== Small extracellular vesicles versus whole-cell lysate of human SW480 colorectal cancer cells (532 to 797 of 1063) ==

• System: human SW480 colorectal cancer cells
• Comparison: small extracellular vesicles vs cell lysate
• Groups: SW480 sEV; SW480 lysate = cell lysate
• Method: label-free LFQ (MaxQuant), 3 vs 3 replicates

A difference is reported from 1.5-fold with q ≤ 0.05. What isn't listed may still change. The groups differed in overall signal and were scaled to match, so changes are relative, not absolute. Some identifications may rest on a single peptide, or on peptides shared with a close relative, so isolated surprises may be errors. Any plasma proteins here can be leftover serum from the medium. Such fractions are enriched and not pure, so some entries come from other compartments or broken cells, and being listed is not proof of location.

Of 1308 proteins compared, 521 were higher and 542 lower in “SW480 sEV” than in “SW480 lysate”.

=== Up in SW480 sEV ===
FLNB: 4.9x, 3/3 agree; VAMP8: 4.9x, 2/2 agree; ASS1: 4.8x, 3/3 agree; FDPS: 4.8x, 3/3 agree; RAB8A: 4.6x, 3/3 agree; EPB41: 4.6x, 3/3 agree; CAPZA1: 4.6x, 3/3 agree; ARPC1B: 4.6x, 3/3 agree; ARF1: 4.6x, 3/3 agree; CHMP2A: 4.6x, 3/3 agree; CHMP1B: 4.5x, 3/3 agree; NDRG3: 4.4x, 3/3 agree; ANXA4: 4.4x, 3/3 agree; IDH1: 4.4x, 3/3 agree; FIBP: 4.3x, 3/3 agree; CAPZA2: 4.3x, 3/3 agree; TNKS1BP1: 4.2x, 3/3 agree; FLOT1: 4.2x, 3/3 agree; YWHAG: 4.2x, 3/3 agree; ANXA1: 4.2x, 3/3 agree; CLIC1: 4.1x, 3/3 agree; PLS1: 4.1x, 3/3 agree; RAB5A: 4.1x, 3/3 agree; MYOF: 4.1x, 3/3 agree; ALDOC: 4x, 3/3 agree; SFN: 4x, 3/3 agree.
WDR1: 4x, 3/3 agree; VAMP2: 3.9x, 3/3 agree; LGALS3: 3.9x, 3/3 agree; PDLIM7: 3.9x, 3/3 agree; ILK: 3.9x, 3/3 agree; VASP: 3.8x, 3/3 agree; GRB2: 3.8x, 3/3 agree; PDCD6: 3.7x, 3/3 agree; S100A13: 3.7x, 3/3 agree; FLOT2: 3.6x, 3/3 agree; CORO1C: 3.6x, 3/3 agree; RAB5C: 3.6x, 3/3 agree; S100A10: 3.5x, 3/3 agree; GMFB: 3.4x, 3/3 agree; S100A6: 3.3x, 3/3 agree; CAPG: 3.3x, 3/3 agree; ZC3HAV1: 3.3x, 3/3 agree; PTP4A2: 3.2x, 3/3 agree; RAB10: 3.2x, 3/3 agree; ACTC1: 3.2x, 3/3 agree; YWHAE: 3.1x, 3/3 agree; VSNL1: 3.1x, 3/3 agree; MOB1A: 3.1x, 3/3 agree; YKT6: 3x, 3/3 agree; CRK: 3x, 3/3 agree; ARF4: 3x, 3/3 agree.
CFL1: 3x, 3/3 agree; PPP1CB: 3x, 3/3 agree; CAPZB: 2.9x, 3/3 agree; HPCAL1: 2.9x, 3/3 agree; MYL6: 2.9x, 3/3 agree; TGFBI: 2.9x, 2/2 agree; YWHAZ: 2.9x, 3/3 agree; GOT1: 2.9x, 3/3 agree; RAB7A: 2.9x, 3/3 agree; TWF2: 2.9x, 3/3 agree; PPP3CA: 2.9x, 3/3 agree; ANXA5: 2.8x, 3/3 agree; VTA1: 2.8x, 3/3 agree; TLN1: 2.8x, 3/3 agree; CALM2: 2.8x, 3/3 agree.

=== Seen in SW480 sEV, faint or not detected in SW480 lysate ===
ITGA1: 3/3 replicates; CTDSP1: 3/3 replicates; GRK6: 3/3 replicates; RHOC: 3/3 replicates; DNASE1L1: 3/3 replicates; DEPDC7: 3/3 replicates; SORBS1: 3/3 replicates; GDI1: 3/3 replicates; NPTN: 3/3 replicates; GLIPR2: 3/3 replicates; TRIM29: 3/3 replicates.
CYSTM1: 3/3 replicates; NOTCH1: 3/3 replicates; PLXNB1: 3/3 replicates; ERC1: 3/3 replicates; TMEM30A: 3/3 replicates; NOTCH2: 3/3 replicates; PTPRE: 3/3 replicates; PTPRK: 3/3 replicates; PPFIA1: 3/3 replicates; TSPAN14: 3/3 replicates; TBC1D10B: 3/3 replicates.
SLC39A14: 3/3 replicates; EXOC3: 3/3 replicates; ABCC1: 3/3 replicates; EDAR: 3/3 replicates; MPP7: 3/3 replicates; SHKBP1: 3/3 replicates; SLC7A6: 3/3 replicates; MITD1: 3/3 replicates; CCNY: 3/3 replicates; COBL: 3/3 replicates; RAB23: 3/3 replicates.
NECTIN2: 3/3 replicates; MET: 3/3 replicates; SLC12A4: 3/3 replicates; IQGAP3: 3/3 replicates; HLA-C: 3/3 replicates; ATP2B1: 3/3 replicates; DDR1: 3/3 replicates; CCM2: 3/3 replicates; TOM1L1: 3/3 replicates; EEPD1: 3/3 replicates; AP2S1: 3/3 replicates.
CDH13: 3/3 replicates; ULBP3: 3/3 replicates; CLIC3: 3/3 replicates; PODXL: 3/3 replicates; PRNP: 3/3 replicates; GNG10: 3/3 replicates; RNF149: 3/3 replicates; SYT1: 3/3 replicates; IGSF3: 3/3 replicates; RASA2: 3/3 replicates; DCTN1: 3/3 replicates.
ZDHHC20: 3/3 replicates; ABCC4: 3/3 replicates; SLCO4A1: 3/3 replicates; UBL3: 3/3 replicates; ATP9A: 3/3 replicates; LRCH1: 3/3 replicates; FXYD6: 3/3 replicates; FRMD8: 3/3 replicates; SH3KBP1: 3/3 replicates; GOLGA7B: 3/3 replicates; CNNM4: 3/3 replicates.

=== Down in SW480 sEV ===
RPL7A: 5x, 3/3 agree; TPP2: 5x, 2/2 agree; EEF1B2: 4.9x, 3/3 agree; GMDS: 4.8x, 2/2 agree; MARS1: 4.7x, 3/3 agree; RPL8: 4.7x, 3/3 agree; VAPA: 4.7x, 3/3 agree; LMO7: 4.6x, 3/3 agree; RPL27A: 4.6x, 2/2 agree; EPRS1: 4.6x, 3/3 agree; RPL37A: 4.5x, 3/3 agree; PPME1: 4.4x, 2/2 agree; RPL13A: 4.4x, 3/3 agree; PABPC1: 4.4x, 3/3 agree; RPS15A: 4.4x, 3/3 agree; RPL31: 4.4x, 2/2 agree; RPS20: 4.4x, 3/3 agree; RPL35: 4.3x, 3/3 agree; RPS4X: 4.3x, 3/3 agree; PDAP1: 4.3x, 2/2 agree; PSMC4: 4.3x, 3/3 agree; H2BC21: 4.2x, 3/3 agree; RPL3: 4.2x, 3/3 agree; COPB2: 4.2x, 3/3 agree; PCNA: 4.2x, 3/3 agree; RPS10-NUDT3: 4.2x, 3/3 agree; RPS8: 4.1x, 3/3 agree; AK2: 4x, 3/3 agree; RPL27: 3.9x, 3/3 agree; IPO5: 3.9x, 3/3 agree.
RPL21: 3.9x, 3/3 agree; PDHB: 3.9x, 2/2 agree; FAU: 3.8x, 2/2 agree; PSMC3: 3.8x, 3/3 agree; TRMT112: 3.8x, 2/2 agree; EIF2S1: 3.8x, 3/3 agree; RPS3: 3.7x, 3/3 agree; RPS25: 3.7x, 3/3 agree; H2AC20: 3.7x, 3/3 agree; ARCN1: 3.6x, 2/2 agree; RPL18: 3.6x, 3/3 agree; RPS11: 3.6x, 3/3 agree; ABCE1: 3.6x, 3/3 agree; RPL10: 3.6x, 3/3 agree; PPIH: 3.5x, 2/2 agree; RPS3A: 3.5x, 3/3 agree; RPSA: 3.5x, 3/3 agree; RACK1: 3.5x, 3/3 agree; PSMD1: 3.5x, 2/2 agree; PTGES3: 3.5x, 2/2 agree; PSMB5: 3.5x, 3/3 agree; TUBB: 3.5x, 3/3 agree; PSMB4: 3.5x, 3/3 agree; PCBP1: 3.5x, 3/3 agree; PSMD3: 3.5x, 3/3 agree; PSMC1: 3.4x, 3/3 agree; EEF1G: 3.4x, 3/3 agree; H4C1: 3.4x, 3/3 agree; PSMB6: 3.4x, 3/3 agree; EDF1: 3.3x, 2/2 agree.
ADSL: 3.3x, 2/2 agree; PDCD5: 3.2x, 3/3 agree; RPLP0: 3.2x, 3/3 agree; PSMA4: 3.2x, 3/3 agree; RPS15: 3.2x, 3/3 agree; RPL7: 3.2x, 3/3 agree.

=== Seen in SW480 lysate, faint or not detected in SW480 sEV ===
GSTK1: 3/3 replicates; RBM39: 3/3 replicates; SRRT: 3/3 replicates; UBA2: 3/3 replicates; SNU13: 3/3 replicates; SLC25A13: 3/3 replicates; COX5A: 3/3 replicates; STT3A: 3/3 replicates; SNRPE: 3/3 replicates; UQCRC1: 3/3 replicates; THRAP3: 3/3 replicates; NUP210: 3/3 replicates; SMC2: 3/3 replicates; EIF3D: 3/3 replicates; DLST: 3/3 replicates; MCCC2: 3/3 replicates; ATAD3A: 3/3 replicates; ATP5PD: 3/3 replicates; FARSA: 3/3 replicates; RRBP1: 3/3 replicates.
UBAP2L: 3/3 replicates; MRTO4: 3/3 replicates; ACO2: 3/3 replicates; HAT1: 3/3 replicates; CPT1A: 3/3 replicates; TFAM: 3/3 replicates; COX5B: 3/3 replicates; DDX42: 3/3 replicates; SNRNP70: 3/3 replicates; NUP93: 3/3 replicates; MTCH2: 3/3 replicates; SAR1A: 3/3 replicates; NDUFS1: 3/3 replicates; DLAT: 3/3 replicates; UQCRC2: 3/3 replicates; H1-0: 3/3 replicates; SMC1A: 3/3 replicates; PPIF: 3/3 replicates; TOMM70: 3/3 replicates; DDX18: 3/3 replicates.
BRIX1: 3/3 replicates; NCAPD2: 3/3 replicates; SMARCC2: 3/3 replicates; CPSF6: 3/3 replicates; LRRC47: 3/3 replicates; BUD31: 3/3 replicates; DNM1L: 3/3 replicates; IDH3A: 3/3 replicates; ERO1A: 3/3 replicates; CBX1: 3/3 replicates; ECH1: 3/3 replicates; USP7: 3/3 replicates; PNN: 3/3 replicates; HDAC2: 3/3 replicates; PYCR2: 3/3 replicates; PABPC4: 3/3 replicates; EMD: 3/3 replicates; CBX5: 3/3 replicates; MTA2: 3/3 replicates; CUL4A: 3/3 replicates.
ANP32E: 3/3 replicates; PPID: 3/3 replicates; PSPC1: 3/3 replicates; NPM3: 3/3 replicates; CDV3: 3/3 replicates; PES1: 3/3 replicates; IDH2: 3/3 replicates.